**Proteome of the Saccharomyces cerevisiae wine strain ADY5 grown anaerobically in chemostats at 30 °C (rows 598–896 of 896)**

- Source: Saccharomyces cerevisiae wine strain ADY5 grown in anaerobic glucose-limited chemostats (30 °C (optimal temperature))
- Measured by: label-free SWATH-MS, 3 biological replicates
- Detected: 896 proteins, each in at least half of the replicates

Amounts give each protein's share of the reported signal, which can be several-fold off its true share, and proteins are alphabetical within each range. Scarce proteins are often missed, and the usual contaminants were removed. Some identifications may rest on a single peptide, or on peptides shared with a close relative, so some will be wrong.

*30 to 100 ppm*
- ACB1 (Acyl-CoA-binding protein)
- ACP1 (Acyl carrier protein, mitochondrial)
- AIM2 (Protein AIM2)
- AMD1 (AMP deaminase)
- APA1 (Protein APA1)
- ARC1 (tRNA-aminoacylation cofactor ARC1)
- ARC40 (Actin-related protein 2/3 complex subunit 1)
- ARX1 (Probable metalloprotease ARX1)
- ATP11 (Protein ATP11, mitochondrial)
- ATP15 (ATP synthase subunit epsilon, mitochondrial)
- ATP16 (ATP synthase subunit delta, mitochondrial)
- BAT2 (Branched-chain-amino-acid aminotransferase, cytosolic)
- BCP1 (Protein BCP1)
- BIO2 (Biotin synthase, mitochondrial)
- CAB2 (Phosphopantothenate--cysteine ligase CAB2)
- CAP1 (F-actin-capping protein subunit alpha)
- CAT5 (5-demethoxyubiquinone hydroxylase, mitochondrial)
- CCT8 (T-complex protein 1 subunit theta)
- CDC11 (Cell division control protein 11)
- CDC12 (Cell division control protein 12)
- CDC37 (Hsp90 co-chaperone Cdc37)
- CRM1 (Exportin-1)
- CRN1 (Coronin-like protein)
- CSE1 (Importin alpha re-exporter)
- CUB1 (Cu(2+) suppressing and bleomycin sensitive protein 1)
- CYB2 (L-lactate dehydrogenase (cytochrome))
- DBP3 (ATP-dependent RNA helicase DBP3)
- DBP5 (ATP-dependent RNA helicase DBP5)
- DOM34 (Protein DOM34)
- DSE4 (Glucan endo-1,3-beta-D-glucosidase 1)
- DUT1 (Deoxyuridine 5'-triphosphate nucleotidohydrolase)
- ECM15 (UPF0045 protein ECM15)
- EFM5 (Protein-lysine N-methyltransferase EFM5)
- EHT1 (Medium-chain fatty acid ethyl ester synthase/esterase 2)
- ENT2 (Epsin-2)
- ENT3 (Epsin-3)
- ERG27 (3-keto-steroid reductase ERG27)
- ERG28 (Ergosterol biosynthetic protein 28)
- ERP1 (Protein ERP1)
- ERV29 (ER-derived vesicles protein ERV29)
- ETR1 (Enoyl-[acyl-carrier-protein] reductase, mitochondrial)
- EUG1 (Protein disulfide-isomerase EUG1)
- FPR3 (Peptidyl-prolyl cis-trans isomerase)
- GET3 (ATPase GET3)
- GET4 (Golgi to ER traffic protein 4)
- GGC1 (Mitochondrial GTP/GDP carrier protein 1)
- GLN1 (Glutamine synthetase)
- GLO2 (Hydroxyacylglutathione hydrolase, cytoplasmic isozyme)
- GLT1 (Glutamate synthase [NADH])
- GRX3 (Monothiol glutaredoxin-3)
- GRX8 (Glutaredoxin-8)
- HCH1 (Hsp90 co-chaperone HCH1)
- HIS2 (Histidinol-phosphatase)
- HIS5 (Histidinol-phosphate aminotransferase)
- HRB1 (Serine/arginine (SR)-type shuttling mRNA binding protein HRB1)
- HTS1 (Histidine--tRNA ligase, mitochondrial)
- HXT3 (Low-affinity glucose transporter HXT3)
- HYP2 (Eukaryotic translation initiation factor 5A-1)
- LHS1 (Heat shock protein 70 homolog LHS1)
- LSC2 (Succinate--CoA ligase [ADP-forming] subunit beta, mitochondrial)
- LYS2 (L-2-aminoadipate reductase)
- MAS2 (Mitochondrial-processing peptidase subunit alpha)
- MCA1 (Metacaspase-1)
- MEX67 (mRNA export factor MEX67)
- MHT1 (Homocysteine S-methyltransferase 1)
- MRT4 (Ribosome assembly factor MRT4)
- NCL1 (Multisite-specific tRNA:(cytosine-C(5))-methyltransferase)
- NDI1 (Rotenone-insensitive NADH-ubiquinone oxidoreductase, mitochondrial)
- NIT3 (Omega-amidase NIT3)
- NOP2 (25S rRNA (cytosine(2870)-C(5))-methyltransferase)
- NPL3 (Serine/arginine (SR)-type shuttling mRNA binding protein NPL3)
- NSR1 (Nuclear localization sequence-binding protein)
- NUG1 (Nuclear GTP-binding protein NUG1)
- OSM1 (Fumarate reductase 2)
- PBI2 (Protease B inhibitor 1)
- PCS60 (Oxalate--CoA ligase)
- PDX3 (Pyridoxamine 5'-phosphate oxidase)
- PHO13 (4-nitrophenylphosphatase)
- PRD1 (Saccharolysin)
- PRE1 (Proteasome subunit beta type-4)
- PRS3 (Ribose-phosphate pyrophosphokinase 3)
- PRS5 (Ribose-phosphate pyrophosphokinase 5)
- PSE1 (Importin subunit beta-3)
- PST1 (Cell wall mannoprotein PST1)
- PTC2 (Protein phosphatase 2C homolog 2)
- PTC3 (Protein phosphatase 2C homolog 3)
- PUB1 (Nuclear and cytoplasmic polyadenylated RNA-binding protein PUB1)
- PUT2 (Delta-1-pyrroline-5-carboxylate dehydrogenase, mitochondrial)
- PYK2 (Pyruvate kinase 2)
- QRI1 (UDP-N-acetylglucosamine pyrophosphorylase)
- RAS1 (Ras-like protein 1)
- RBK1 (Ribokinase)
- RCK2 (Serine/threonine-protein kinase RCK2)
- REE1 (Regulation of enolase protein 1)
- RGI2 (Respiratory growth induced protein 2)
- RIB5 (Riboflavin synthase)
- RLI1 (Translation initiation factor RLI1)
- RPB7 (DNA-directed RNA polymerase II subunit RPB7)
- RPB8 (DNA-directed RNA polymerases I, II, and III subunit RPABC3)
- RPC40 (DNA-directed RNA polymerases I and III subunit RPAC1)
- RPL22B (Large ribosomal subunit protein eL22B)
- RPL33B (Large ribosomal subunit protein eL33B)
- RPL8A (Large ribosomal subunit protein eL8A)
- RPL8B (Large ribosomal subunit protein eL8B)
- RPN12 (26S proteasome regulatory subunit RPN12)
- RPN2 (26S proteasome regulatory subunit RPN2)
- RPN3 (26S proteasome regulatory subunit RPN3)
- RPN6 (26S proteasome regulatory subunit RPN6)
- RPN8 (26S proteasome regulatory subunit RPN8)
- RPN9 (26S proteasome regulatory subunit RPN9)
- RPP1A (Large ribosomal subunit protein P1A)
- RPP1B (Large ribosomal subunit protein P1B)
- RPS0B (Small ribosomal subunit protein uS2B)
- RPS15 (Small ribosomal subunit protein uS19)
- RPS23A (Small ribosomal subunit protein uS12)
- RPT2 (26S proteasome regulatory subunit 4 homolog)
- RPT3 (26S proteasome regulatory subunit 6B homolog)
- RPT4 (26S proteasome subunit RPT4)
- RRP5 (rRNA biogenesis protein RRP5)
- RSC8 (Chromatin structure-remodeling complex protein RSC8)
- RSR1 (Ras-related protein RSR1)
- RTN1 (Reticulon-like protein 1)
- RVS167 (Reduced viability upon starvation protein 167)
- SAC1 (Phosphatidylinositol-3-phosphatase SAC1)
- SCL1 (Proteasome subunit alpha type-1)
- SDS23 (Protein SDS23)
- SEC17 (Alpha-soluble NSF attachment protein)
- SEC31 (Protein transport protein SEC31)
- SER2 (Phosphoserine phosphatase)
- SHB17 (Sedoheptulose 1,7-bisphosphatase)
- SHP1 (UBX domain-containing protein 1)
- SIS1 (Protein SIS1)
- SLA2 (Protein SLA2)
- SOL2 (6-phosphogluconolactonase-like protein 2)
- SPT16 (FACT complex subunit SPT16)
- SSD1 (Protein SSD1)
- SSE2 (Heat shock protein homolog SSE2)
- SSQ1 (Iron-sulfur cluster biogenesis chaperone, mitochondrial)
- STM1 (Suppressor protein STM1)
- SUI3 (Eukaryotic translation initiation factor 2 subunit beta)
- SWD2 (COMPASS component SWD2)
- SXM1 (Importin beta SMX1)
- TCP1 (T-complex protein 1 subunit alpha)
- TIF35 (Eukaryotic translation initiation factor 3 subunit G)
- TOM22 (Mitochondrial import receptor subunit TOM22)
- TOM40 (Mitochondrial import receptor subunit TOM40)
- TPD3 (Protein phosphatase PP2A regulatory subunit A)
- TRP3 (Multifunctional tryptophan biosynthesis protein)
- TSL1 (Trehalose synthase complex regulatory subunit TSL1)
- TUB3 (Tubulin alpha-3 chain)
- TYS1 (Tyrosine--tRNA ligase, cytoplasmic)
- UBC4 (Ubiquitin-conjugating enzyme E2 4)
- UGA2 (Succinate-semialdehyde dehydrogenase [NADP(+)])
- URA1 (Dihydroorotate dehydrogenase (fumarate))
- VAC8 (Vacuolar protein 8)
- VMA8 (V-type proton ATPase subunit D)
- YGR201C (Putative elongation factor 1 gamma homolog)
- YHI9 (Uncharacterized isomerase YHI9)
- YHR020W (Putative proline--tRNA ligase YHR020W)
- YHR138C (Uncharacterized protein YHR138C)
- YIM1 (Protein YIM1)
- YOR131C (Uncharacterized hydrolase YOR131C)
- YOR289W (Uncharacterized protein YOR289W)
- YPL067C (Uncharacterized protein YPL067C)
- YPR010C-A (UPF0495 protein YPR010C-A)
- YRO2 (Protein YRO2)
- YSA1 (ADP-ribose pyrophosphatase)

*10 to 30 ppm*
- AAH1 (Adenine deaminase)
- AAP1 (Alanine/arginine aminopeptidase)
- ACL4 (Assembly chaperone of RPL4)
- AIM46 (Altered inheritance of mitochondria protein 46, mitochondrial)
- APE3 (Aminopeptidase Y)
- APE4 (Aspartyl aminopeptidase 4)
- ARO3 (Phospho-2-dehydro-3-deoxyheptonate aldolase, phenylalanine-inhibited)
- ASN1 (Asparagine synthetase [glutamine-hydrolyzing] 1)
- ATP20 (ATP synthase subunit g, mitochondrial)
- AVL9 (Late secretory pathway protein AVL9)
- BFR2 (Protein BFR2)
- BRX1 (Ribosome biogenesis protein BRX1)
- CCT5 (T-complex protein 1 subunit epsilon)
- COP1 (Coatomer subunit alpha)
- CSR1 (Phosphatidylinositol transfer protein CSR1)
- ELO3 (Fatty acid elongase 3)
- ENP1 (Essential nuclear protein 1)
- ERG12 (Mevalonate kinase)
- ERG3 (Delta(7)-sterol 5(6)-desaturase ERG3)
- ERP4 (Protein ERP4)
- FMP41 (Oxaloacetate tautomerase FMP41, mitochondrial)
- FMS1 (Polyamine oxidase FMS1)
- GCN1 (eIF-2-alpha kinase activator GCN1)
- GDH2 (NAD-specific glutamate dehydrogenase)
- GGA2 (ADP-ribosylation factor-binding protein GGA2)
- GIM5 (Prefoldin subunit 5)
- HBN1 (Putative nitroreductase HBN1)
- HOC1 (Putative glycosyltransferase HOC1)
- HRR25 (Casein kinase I homolog HRR25)
- HSP26 (Heat shock protein 26)
- LHP1 (La protein homolog)
- LSB5 (LAS seventeen-binding protein 5)
- MAP2 (Methionine aminopeptidase 2)
- MCK1 (Protein kinase MCK1)
- MDJ1 (DnaJ homolog 1, mitochondrial)
- MEF1 (Elongation factor G, mitochondrial)
- MGE1 (GrpE protein homolog, mitochondrial)
- MIC60 (MICOS complex subunit MIC60)
- MPD2 (Protein disulfide isomerase MPD2)
- MRP1 (Small ribosomal subunit protein mS43)
- MRPL7 (Large ribosomal subunit protein uL5m)
- MRPS18 (Small ribosomal subunit protein uS11m)
- MSC1 (Meiotic sister chromatid recombination protein 1)
- MSF1 (Phenylalanine--tRNA ligase, mitochondrial)
- MSS116 (ATP-dependent RNA helicase MSS116, mitochondrial)
- NEW1 ([NU+] prion formation protein 1)
- NIP7 (60S ribosome subunit biogenesis protein NIP7)
- NOP4 (Nucleolar protein 4)
- NUM1 (Nuclear migration protein NUM1)
- PET18 (Protein PET18)
- POB3 (FACT complex subunit POB3)
- POS5 (NADH kinase POS5, mitochondrial)
- PPH22 (Serine/threonine-protein phosphatase PP2A-2 catalytic subunit)
- PRE3 (Proteasome subunit beta type-1)
- PXP2 (Peroxisomal protein 2)
- RAI1 (Decapping nuclease RAI1)
- RBG2 (Ribosome-interacting GTPase 2)
- RET2 (Coatomer subunit delta)
- RIX1 (Pre-rRNA-processing protein RIX1)
- RPB4 (DNA-directed RNA polymerase II subunit RPB4)
- RPG1 (Eukaryotic translation initiation factor 3 subunit A)
- RPL24B (Large ribosomal subunit protein eL24B)
- RPL26B (Large ribosomal subunit protein uL24B)
- RPS9A (Small ribosomal subunit protein uS4A)
- RSC6 (Chromatin structure-remodeling complex protein RSC6)
- RVS161 (Reduced viability upon starvation protein 161)
- SDS22 (Protein phosphatase 1 regulatory subunit SDS22)
- SEC1 (Protein transport protein SEC1)
- SEC21 (Coatomer subunit gamma)
- SMX2 (Small nuclear ribonucleoprotein G)
- SNZ1 (Pyridoxal 5'-phosphate synthase subunit SNZ1)
- SSO2 (Protein SSO2)
- SVF1 (Ceramide-binding protein SVF1)
- SVL3 (Styryl dye vacuolar localization protein 3)
- SYP1 (Suppressor of yeast profilin deletion)
- TCB1 (Tricalbin-1)
- TIF34 (Eukaryotic translation initiation factor 3 subunit I)
- TIF4631 (Eukaryotic initiation factor 4F subunit p150)
- TOM20 (Mitochondrial import receptor subunit TOM20)
- TOS1 (Probable circularly permuted 1,3-beta-glucanase TOS1)
- TPA1 (Prolyl 3,4-dihydroxylase TPA1)
- TRM44 (tRNA (uracil-O(2)-)-methyltransferase)
- TY1B-NL2 (Transposon Ty1-NL2 Gag-Pol polyprotein)
- UBP6 (Ubiquitin carboxyl-terminal hydrolase 6)
- URA7 (CTP synthase 1)
- URA8 (CTP synthase 2)
- URE2 (Protein URE2)
- URM1 (Ubiquitin-related modifier 1)
- UTP4 (U3 small nucleolar RNA-associated protein 4)
- VPS29 (Vacuolar protein sorting-associated protein 29)
- XPT1 (Xanthine phosphoribosyltransferase 1)
- YAT2 (Carnitine O-acetyltransferase YAT2)
- YBL036C (Pyridoxal phosphate homeostasis protein)
- YJL055W (LOG family protein YJL055W)
- YRA1 (RNA annealing protein YRA1)

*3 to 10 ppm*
- ACS1 (Acetyl-coenzyme A synthetase 1)
- CYC1 (Cytochrome c isoform 1)
- DBP2 (ATP-dependent RNA helicase DBP2)
- DPH5 (Diphthine methyl ester synthase)
- DSS4 (Protein DSS4)
- DTD1 (D-aminoacyl-tRNA deacylase)
- ERO1 (Endoplasmic oxidoreductin-1)
- GBP2 (Serine/arginine (SR)-type shuttling mRNA binding protein GBP2)
- GPG1 (Heterotrimeric G protein gamma subunit GPG1)
- HEK2 (Heterogeneous nuclear rnp K-like protein 2)
- IML2 (Inclusion body clearance protein IML2)
- MPD1 (Protein disulfide-isomerase MPD1)
- PBP1 (PAB1-binding protein 1)
- PDX1 (Pyruvate dehydrogenase complex protein X component, mitochondrial)
- PPX1 (Polyphosphatase)
- PRE4 (Proteasome subunit beta type-7)
- RFC3 (Replication factor C subunit 3)
- RFS1 (Protein RFS1)
- RQC2 (Ribosome quality control complex subunit 2)
- SCO1 (Protein SCO1, mitochondrial)
- SDS24 (Protein SDS24)
- SFB3 (SED5-binding protein 3)
- SPT5 (Transcription elongation factor SPT5)
- SRP54 (Signal recognition particle subunit SRP54)
- TIM50 (Mitochondrial import inner membrane translocase subunit TIM50)
- TRM2 (tRNA (uracil(54)-C(5))-methyltransferase)
- TWF1 (Twinfilin-1)
- VPS74 (Vacuolar protein sorting-associated protein 74)
- WTM2 (Transcriptional modulator WTM2)

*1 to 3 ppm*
- ATG42 (Vacuolar serine-type carboxypeptidase ATG42)
- DET1 (Broad-range acid phosphatase DET1)
- MIS1 (C-1-tetrahydrofolate synthase, mitochondrial)
- P01546 (M1-1 protoxin)
- TSA2 (Peroxiredoxin TSA2)
- YNR040W (Uncharacterized protein YNR040W)

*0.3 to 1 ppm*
- CAJ1 (Protein CAJ1)
- TMA22 (Translation machinery-associated protein 22)